PA14_00820 – Gly-zipper_Omp domain-containing protein, Pseudomonas aeruginosa

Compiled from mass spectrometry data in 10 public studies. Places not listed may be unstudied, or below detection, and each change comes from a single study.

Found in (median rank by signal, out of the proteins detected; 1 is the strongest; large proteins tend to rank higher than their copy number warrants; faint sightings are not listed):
• pellicle biofilm: rank 560 of 1800 (1 study)
• cultured cells: rank 710 of 2500 (8 studies, middle half 320 to 880)

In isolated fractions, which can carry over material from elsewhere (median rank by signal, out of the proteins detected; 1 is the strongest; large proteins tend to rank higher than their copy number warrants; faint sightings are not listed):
• cultured cells, outer membrane: rank 140 of 490 (1 study)

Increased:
• Pseudomonas aeruginosa UCBPP-PA14 cells in MOPS minimal medium | nutrient-replete growth vs 48 h nitrogen starvation | 1.6x (n=4)
• Pseudomonas aeruginosa PA14 liquid cultures | 3 h vs 1 h of growth | 1.7x (n=4)
• Pseudomonas aeruginosa PA14 liquid cultures | 6 h vs 1 h of growth | 2.1x (n=4)

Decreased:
• Pseudomonas aeruginosa UCBPP-PA14 cells in MOPS minimal medium | 24 h carbon starvation (after nitrogen starvation) vs 48 h nitrogen starvation | 2.5x (n=4)